RFX8 (DNA-binding protein RFX8), Homo sapiens

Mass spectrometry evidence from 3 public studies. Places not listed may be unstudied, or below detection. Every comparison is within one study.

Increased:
* day 60 vs day 5 of maturation, wild type [human iPSC-derived cardiomyocytes]: 15-fold (n=3)
* day 60 vs day 5 of maturation, cTnC D65A mutant [human iPSC-derived cardiomyocytes]: 5.9-fold (n=3)

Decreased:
* CHIR99021 plus IFN-gamma vs untreated [concentrated conditioned medium of human bone marrow-derived multipotent stromal cells cultured in serum-free medium]: 3.6-fold (n=4)
* iPSC 201B7 vs parental dermal fibroblasts [human induced pluripotent stem cells 201B7 vs human dermal fibroblasts HDF1388 in culture]: quantified only in Fibroblasts (n=3)